His-tagged ketohexokinase-C pull-down versus empty vector in fructose-treated human MDA-MB-231 cells

MDA-MB-231 breast cancer cells carrying His-tagged KHK-C, the high-affinity fructose-metabolizing isoform of ketohexokinase, or an empty vector were incubated with 5 mM fructose for 8 hours. Tagged proteins were pulled down from lysates with nickel-NTA beads and eluted with imidazole. The experiment serves as the isoform counterpart to the KHK-A pull-down.

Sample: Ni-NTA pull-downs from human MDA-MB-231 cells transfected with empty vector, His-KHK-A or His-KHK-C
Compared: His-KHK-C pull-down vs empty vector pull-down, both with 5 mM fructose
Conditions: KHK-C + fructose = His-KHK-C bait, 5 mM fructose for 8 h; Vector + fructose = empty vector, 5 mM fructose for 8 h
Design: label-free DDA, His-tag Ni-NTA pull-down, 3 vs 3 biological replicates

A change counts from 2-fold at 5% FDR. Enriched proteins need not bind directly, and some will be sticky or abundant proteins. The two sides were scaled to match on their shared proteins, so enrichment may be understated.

Of 1396 proteins compared, 1 was enriched.

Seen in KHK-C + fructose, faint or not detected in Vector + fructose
Ketohexokinase (KHK): 3/3 replicates.

The tagged ketohexokinase itself clearly separates from the vector control.